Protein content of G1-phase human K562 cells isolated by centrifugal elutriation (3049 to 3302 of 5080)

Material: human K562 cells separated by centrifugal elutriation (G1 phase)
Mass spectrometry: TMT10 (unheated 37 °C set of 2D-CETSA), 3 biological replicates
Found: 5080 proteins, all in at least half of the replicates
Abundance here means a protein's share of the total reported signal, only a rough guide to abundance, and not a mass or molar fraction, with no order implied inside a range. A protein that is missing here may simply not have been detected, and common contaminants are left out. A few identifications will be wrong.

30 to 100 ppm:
sn-1-specific diacylglycerol lipase ABHD11 (ABHD11) [Q8NFV4]
Medium-chain acyl-CoA ligase ACSF2, mitochondrial (ACSF2) [Q96CM8]
Long-chain-fatty-acid--CoA ligase 1 (ACSL1) [P33121]
AFG1-like ATPase (AFG1L) [Q8WV93]
Type-1 angiotensin II receptor-associated protein (AGTRAP) [Q6RW13]
Serine/threonine-protein phosphatase 6 regulatory ankyrin repeat subunit C (ANKRD52) [Q8NB46]
Aprataxin (APTX) [Q7Z2E3]
Brefeldin A-inhibited guanine nucleotide-exchange protein 1 (ARFGEF1) [Q9Y6D6]
Rho GTPase-activating protein 21 (ARHGAP21) [Q5T5U3]
Rho GTPase-activating protein 6 (ARHGAP6) [O43182]
AT-rich interactive domain-containing protein 1B (ARID1B) [Q8NFD5]
Protein ARK2N (ARK2N) [Q96B23]
Activating signal cointegrator 1 complex subunit 2 (ASCC2) [Q9H1I8]
Histone chaperone ASF1A (ASF1A) [Q9Y294]
Activating transcription factor 7-interacting protein 1 (ATF7IP) [Q6VMQ6]
Lipid droplet-regulating VLDL assembly factor AUP1 (AUP1) [Q9Y679]
BRISC and BRCA1-A complex member 2 (BABAM2) [Q9NXR7]
BAG family molecular chaperone regulator 1 (BAG1) [Q99933]
Ubiquitin carboxyl-terminal hydrolase BAP1 (BAP1) [Q92560]
B-cell receptor-associated protein 29 (BCAP29) [Q9UHQ4]
BCL-6 corepressor (BCOR) [Q6W2J9]
Biogenesis of lysosome-related organelles complex 1 subunit 3 (BLOC1S3) [Q6QNY0]
BolA-like protein 3 (BOLA3) [Q53S33]
UPF0489 protein C5orf22 (C5orf22) [Q49AR2]
UPF0598 protein C8orf82 (C8orf82) [Q6P1X6]
Calcineurin-binding protein cabin-1 (CABIN1) [Q9Y6J0]
Calcium-regulated heat-stable protein 1 (CARHSP1) [Q9Y2V2]
Carnosine N-methyltransferase (CARNMT1) [Q8N4J0]
Coiled-coil domain-containing protein 9 (CCDC9) [Q9Y3X0]
Cyclin-H (CCNH) [P51946]
CD81 antigen (CD81) [P60033]
CUGBP Elav-like family member 2 (CELF2) [O95319]
Centrosomal protein of 44 kDa (CEP44) [Q9C0F1]
Calcium homeostasis endoplasmic reticulum protein (CHERP) [Q8IWX8]
Charged multivesicular body protein 2b (CHMP2B) [Q9UQN3]
Cytosolic iron-sulfur assembly component 2B (CIAO2B) [Q9Y3D0]
Cip1-interacting zinc finger protein (CIZ1) [Q9ULV3]
Bis(monoacylglycero)phosphate synthase CLN5 (CLN5) [O75503]
Polyribonucleotide 5'-hydroxyl-kinase Clp1 (CLP1) [Q92989]
Conserved oligomeric Golgi complex subunit 1 (COG1) [Q8WTW3]
COMM domain-containing protein 10 (COMMD10) [Q9Y6G5]
COMM domain-containing protein 9 (COMMD9) [Q9P000]
Cysteine-rich PDZ-binding protein (CRIPT) [Q9P021]
Transcriptional repressor CTCF (CTCF) [P49711]
Pre-mRNA-splicing factor CWC22 homolog (CWC22) [Q9HCG8]
Lanosterol 14-alpha demethylase (CYP51A1) [Q16850]
Death-associated protein kinase 3 (DAPK3) [O43293]
DDB1- and CUL4-associated factor 6 (DCAF6) [Q58WW2]
Probable ATP-dependent RNA helicase DDX28 (DDX28) [Q9NUL7]
Dihydroorotate dehydrogenase (quinone), mitochondrial (DHODH) [Q02127]
2-oxoadipate dehydrogenase complex component E1 (DHTKD1) [Q96HY7]
ATP synthase subunit s, mitochondrial (DMAC2L) [Q99766]
Dynein axonemal heavy chain 8 (DNAH8) [Q96JB1]
DnaJ homolog subfamily C member 1 (DNAJC1) [Q96KC8]
5-hydroxymethyl-dUMP N-hydrolase (DNPH1) [O43598]
Deoxynucleotidyltransferase terminal-interacting protein 2 (DNTTIP2) [Q5QJE6]
Dedicator of cytokinesis protein 11 (DOCK11) [Q5JSL3]
Docking protein 1 (DOK1) [Q99704]
Dysbindin (DTNBP1) [Q96EV8]
Dynein light chain 2, cytoplasmic (DYNLL2) [Q96FJ2]
Transcription factor E2F4 (E2F4) [Q16254]
Eukaryotic translation initiation factor 4E-binding protein 1 (EIF4EBP1) [Q13541]
RNA polymerase II elongation factor ELL (ELL) [P55199]
ELMO domain-containing protein 2 (ELMOD2) [Q8IZ81]
Gamma-enolase (ENO2) [P09104]
EPM2A-interacting protein 1 (EPM2AIP1) [Q7L775]
Persulfide dioxygenase ETHE1, mitochondrial (ETHE1) [O95571]
Exosome complex component RRP41 (EXOSC4) [Q9NPD3]
FAS-associated factor 2 (FAF2) [Q96CS3]
F-box/LRR-repeat protein 12 (FBXL12) [Q9NXK8]
F-box only protein 3 (FBXO3) [Q9UK99]
F-box only protein 6 (FBXO6) [Q9NRD1]
Ketosamine-3-kinase (FN3KRP) [Q9HA64]
Gigaxonin (GAN) [Q9H2C0]
Erythroid transcription factor (GATA1) [P15976]
2-amino-3-ketobutyrate coenzyme A ligase, mitochondrial (GCAT) [O75600]
Ribosome-releasing factor 2, mitochondrial (GFM2) [Q969S9]
Glucocorticoid modulatory element-binding protein 1 (GMEB1) [Q9Y692]
Mannose-1-phosphate guanylyltransferase regulatory subunit alpha (GMPPA) [Q96IJ6]
GMP reductase 2 (GMPR2) [Q9P2T1]
Guanine nucleotide-binding protein G(I)/G(S)/G(T) subunit beta-2 (GNB2) [P62879]
Guanine nucleotide-binding protein-like 3-like protein (GNL3L) [Q9NVN8]
Golgi phosphoprotein 3 (GOLPH3) [Q9H4A6]
Golgi SNAP receptor complex member 1 (GOSR1) [O95249]
Glycerol-3-phosphate dehydrogenase, mitochondrial (GPD2) [P43304]
Progranulin (GRN) [P28799]
Glutathione S-transferase theta-1 (GSTT1) [P30711]
Transcription initiation factor IIA subunit 1 (GTF2A1) [P52655]
Histone H3.3 (H3-3A) [P84243]
HAUS augmin-like complex subunit 4 (HAUS4) [Q9H6D7]
HAUS augmin-like complex subunit 5 (HAUS5) [O94927]
Guanosine-3',5'-bis(diphosphate) 3'-pyrophosphohydrolase MESH1 (HDDC3) [Q8N4P3]
Protein Hikeshi (HIKESHI) [Q53FT3]
Adenosine 5'-monophosphoramidase HINT2 (HINT2) [Q9BX68]
SWI/SNF-related matrix-associated actin-dependent regulator of chromatin subfamily E member 1-related (HMG20B) [Q9P0W2]
High mobility group nucleosome-binding domain-containing protein 3 (HMGN3) [Q15651]
Heat shock factor-binding protein 1 (HSBP1) [O75506]
Estradiol 17-beta-dehydrogenase 11 (HSD17B11) [Q8NBQ5]
SOSS complex subunit C (INIP) [Q9NRY2]
Inositol polyphosphate 1-phosphatase (INPP1) [P49441]
Integrator complex subunit 1 (INTS1) [Q8N201]
Integrator complex subunit 5 (INTS5) [Q6P9B9]
IQ motif and SEC7 domain-containing protein 1 (IQSEC1) [Q6DN90]
Iron-responsive element-binding protein 2 (IREB2) [P48200]
Probable JmjC domain-containing histone demethylation protein 2C (JMJD1C) [Q15652]
Bifunctional arginine demethylase and lysyl-hydroxylase JMJD6 (JMJD6) [Q6NYC1]
Histone acetyltransferase KAT2A (KAT2A) [Q92830]
Lysine-specific demethylase 3A (KDM3A) [Q9Y4C1]
Histone-lysine N-methyltransferase 2C (KMT2C) [Q8NEZ4]
Ragulator complex protein LAMTOR2 (LAMTOR2) [Q9Y2Q5]
Serine/threonine-protein kinase LATS1 (LATS1) [O95835]
Protein lin-7 homolog C (LIN7C) [Q9NUP9]
DISP complex protein LRCH3 (LRCH3) [Q96II8]
Leucine-rich repeat-containing protein 20 (LRRC20) [Q8TCA0]
Large subunit GTPase 1 homolog (LSG1) [Q9H089]
U6 snRNA-associated Sm-like protein LSm3 (LSM3) [P62310]
Lipolysis-stimulated lipoprotein receptor (LSR) [Q86X29]
Putative RNA-binding protein Luc7-like 1 (LUC7L) [Q9NQ29]
MAP kinase-activating death domain protein (MADD) [Q8WXG6]
Melanoma-associated antigen 6 (MAGEA6) [P43360]
MAPK-interacting and spindle-stabilizing protein-like (MAPK1IP1L) [Q8NDC0]
MAP kinase-activated protein kinase 3 (MAPKAPK3) [Q16644]
Methionine--tRNA ligase, mitochondrial (MARS2) [Q96GW9]
Mediator of RNA polymerase II transcription subunit 15 (MED15) [Q96RN5]
Mediator of RNA polymerase II transcription subunit 28 (MED28) [Q9H204]
N(6)-adenosine-methyltransferase non-catalytic subunit METTL14 (METTL14) [Q9HCE5]
RNA N(6)-adenosine-methyltransferase METTL16 (METTL16) [Q86W50]
Uroporphyrinogen-III synthase (Mgu) [P10746]
Mid1-interacting protein 1 (MID1IP1) [Q9NPA3]
E3 ubiquitin-protein ligase makorin-2 (MKRN2) [Q9H000]
Mannosyl-oligosaccharide glucosidase (MOGS) [Q13724]
Protein MON2 homolog (MON2) [Q7Z3U7]
MRG/MORF4L-binding protein (MRGBP) [Q9NV56]
Large ribosomal subunit protein bL17m (MRPL17) [Q9NRX2]
Large ribosomal subunit protein uL2m (MRPL2) [Q5T653]
Large ribosomal subunit protein bL20m (MRPL20) [Q9BYC9]
Small ribosomal subunit protein mS25 (MRPS25) [P82663]
Small ribosomal subunit protein bS1m (MRPS28) [Q9Y2Q9]
Large ribosomal subunit protein mL65 (MRPS30) [Q9NP92]
Small ribosomal subunit protein uS9m (MRPS9) [P82933]
E3 ubiquitin-protein ligase MYCBP2 (MYCBP2) [O75592]
NEDD4-binding protein 2 (N4BP2) [Q86UW6]
Adaptin ear-binding coat-associated protein 1 (NECAP1) [Q8NC96]
Serine/threonine-protein kinase Nek7 (NEK7) [Q8TDX7]
NF-kappa-B inhibitor beta (NFKBIB) [Q15653]
Nucleolar protein 14 (NOP14) [P78316]
Histone-lysine N-methyltransferase NSD3 (NSD3) [Q9BZ95]
Non-structural maintenance of chromosomes element 3 homolog (NSMCE3) [Q96MG7]
Cytosolic Fe-S cluster assembly factor NUBP1 (NUBP1) [P53384]
NAD-capped RNA hydrolase NUDT12 (NUDT12) [Q9BQG2]
Tudor-interacting repair regulator protein (NUDT16L1) [Q9BRJ7]
Nucleoporin NUP35 (NUP35) [Q8NFH5]
Nuclear valosin-containing protein-like (NVL) [O15381]
OTU domain-containing protein 5 (OTUD5) [Q96G74]
Pantothenate kinase 2, mitochondrial (PANK2) [Q9BZ23]
Protein PAT1 homolog 1 (PATL1) [Q86TB9]
PAX-interacting protein 1 (PAXIP1) [Q6ZW49]
p53 and DNA damage-regulated protein 1 (PDRG1) [Q9NUG6]
Peflin (PEF1) [Q9UBV8]
Peroxisomal targeting signal 1 receptor (PEX5) [P50542]
Serine/threonine-protein phosphatase PGAM5, mitochondrial (PGAM5) [Q96HS1]
E3 SUMO-protein ligase PIAS1 (PIAS1) [O75925]
Pirin (PIR) [O00625]
PMS1 protein homolog 1 (PMS1) [P54277]
Pogo transposable element with ZNF domain (POGZ) [Q7Z3K3]
DNA polymerase subunit gamma-1 (POLG) [P54098]
DNA-directed RNA polymerase I subunit RPA43 (POLR1F) [Q3B726]
DNA-directed RNA polymerase II subunit RPB11-a (POLR2J) [P52435]
Suppressor of SWI4 1 homolog (PPAN) [Q9NQ55]
Serine/threonine-protein phosphatase 2A 56 kDa regulatory subunit epsilon isoform (PPP2R5E) [Q16537]
Exopolyphosphatase PRUNE1 (PRUNE1) [Q86TP1]
Prostamide/prostaglandin F synthase (PRXL2B) [Q8TBF2]
Pentatricopeptide repeat-containing protein 1, mitochondrial (PTCD1) [O75127]
Pituitary tumor-transforming gene 1 protein-interacting protein (PTTG1IP) [P53801]
Pumilio homolog 2 (PUM2) [Q8TB72]
Dihydropteridine reductase (QDPR) [P09417]
Ras-related protein Rab-18 (RAB18) [Q9NP72]
Ras-related protein Rab-23 (RAB23) [Q9ULC3]
Ras-related protein Rab-6A (RAB6A) [P20340]
Ras-related protein Rab-9A (RAB9A) [P51151]
Ras-related C3 botulinum toxin substrate 1 (RAC1) [P63000]
RNA-binding protein 15 (RBM15) [Q96T37]
RNA-binding protein 38 (RBM38) [Q9H0Z9]
RNA-binding protein 6 (RBM6) [P78332]
E3 ubiquitin-protein ligase RBX1 (RBX1) [P62877]
Rieske domain-containing protein (RFESD) [Q8TAC1]
Regulator of MON1-CCZ1 complex (RMC1) [Q96DM3]
E3 ubiquitin-protein ligase RNF169 (RNF169) [Q8NCN4]
Regulation of nuclear pre-mRNA domain-containing protein 1A (RPRD1A) [Q96P16]
Ribonucleoside-diphosphate reductase subunit M2 B (RRM2B) [Q7LG56]
Retinoic acid receptor RXR-alpha (RXRA) [P19793]
SAP30-binding protein (SAP30BP) [Q9UHR5]
Scavenger receptor class B member 1 (SCARB1) [Q8WTV0]
Sestrin-2 (SESN2) [P58004]
SHC-transforming protein 1 (SHC1) [P29353]
Nucleotide exchange factor SIL1 (SIL1) [Q9H173]
Equilibrative nucleoside transporter 1 (SLC29A1) [Q99808]
Equilibrative nucleobase transporter 1 (SLC43A3) [Q8NBI5]
Large neutral amino acids transporter small subunit 1 (SLC7A5) [Q01650]
Mothers against decapentaplegic homolog 2 (SMAD2) [Q15796]
Nonsense-mediated mRNA decay factor SMG5 (SMG5) [Q9UPR3]
Sorting nexin-15 (SNX15) [Q9NRS6]
Sorting nexin-27 (SNX27) [Q96L92]
Vinexin (SORBS3) [O60504]
Spatacsin (SPG11) [Q96JI7]
Squalene monooxygenase (SQLE) [Q14534]
Signal recognition particle 19 kDa protein (SRP19) [P09132]
SRSF protein kinase 2 (SRPK2) [P78362]
Serine/arginine-rich splicing factor 4 (SRSF4) [Q08170]
Serine/arginine-rich splicing factor 9 (SRSF9) [Q13242]
StAR-related lipid transfer protein 7, mitochondrial (STARD7) [Q9NQZ5]
STING ER exit protein (STEEP1) [Q9H5V9]
Serine/threonine-protein kinase 11-interacting protein (STK11IP) [Q8N1F8]
Stomatin (STOM) [P27105]
Small vasohibin-binding protein (SVBP) [Q8N300]
TBC1 domain family member 10B (TBC1D10B) [Q4KMP7]
TBC1 domain family member 4 (TBC1D4) [O60343]
Tudor domain-containing protein 6 (TDRD6) [O60522]
U6 snRNA (guanine-N(2))-methyltransferase THUMPD2 (THUMPD2) [Q9BTF0]
Mitochondrial import inner membrane translocase subunit TIM50 (TIMM50) [Q3ZCQ8]
Serine/threonine-protein kinase tousled-like 2 (TLK2) [Q86UE8]
Transmembrane protein 106B (TMEM106B) [Q9NUM4]
E3 ubiquitin-protein ligase TRIM56 (TRIM56) [Q9BRZ2]
Thyroid receptor-interacting protein 11 (TRIP11) [Q15643]
Telomerase RNA component interacting RNase (TRIR) [Q9BQ61]
tRNA dimethylallyltransferase (TRIT1) [Q9H3H1]
tRNA (adenine(58)-N(1))-methyltransferase non-catalytic subunit TRM6 (TRMT6) [Q9UJA5]
Testis-specific Y-encoded-like protein 5 (TSPYL5) [Q86VY4]
Pre-rRNA-processing protein TSR2 homolog (TSR2) [Q969E8]
Tubulin beta-4A chain (TUBB4A) [P04350]
Speckle targeted PIP5K1A-regulated poly(A) polymerase (TUT1) [Q9H6E5]
Twisted gastrulation protein homolog 1 (TWSG1) [Q9GZX9]
Thioredoxin, mitochondrial (TXN2) [Q99757]
Ubiquitin-ribosomal protein eL40 fusion protein (UBA52) [P62987]
Ubiquitin-conjugating enzyme E2 R2 (UBE2R2) [Q712K3]
BRCA1-A complex subunit RAP80 (UIMC1) [Q96RL1]
Cytochrome b-c1 complex subunit 2, mitochondrial (UQCRC2) [P22695]
Up-regulator of cell proliferation (URGCP) [Q8TCY9]
Ubiquitin carboxyl-terminal hydrolase 1 (USP1) [O94782]
Ubiquitin carboxyl-terminal hydrolase 32 (USP32) [Q8NFA0]
Protein VAC14 homolog (VAC14) [Q08AM6]
Vesicle-associated membrane protein 8 (VAMP8) [Q9BV40]
Non-selective voltage-gated ion channel VDAC3 (VDAC3) [Q9Y277]
Vacuolar protein sorting-associated protein 52 homolog (VPS52) [Q8N1B4]
Vacuolar protein sorting-associated protein 8 homolog (VPS8) [Q8N3P4]
WW domain-containing adapter protein with coiled-coil (WAC) [Q9BTA9]
WAS protein family homolog 6 (WASH6P) [Q9NQA3]
WD repeat-containing protein 3 (WDR3) [Q9UNX4]
ATPase WRNIP1 (WRNIP1) [Q96S55]
YEATS domain-containing protein 4 (YEATS4) [O95619]
Zinc finger CCHC domain-containing protein 3 (ZCCHC3) [Q9NUD5]
Zinc finger MYM-type protein 2 (ZMYM2) [Q9UBW7]
Zinc finger protein 318 (ZNF318) [Q5VUA4]
Zinc finger protein 330 (ZNF330) [Q9Y3S2]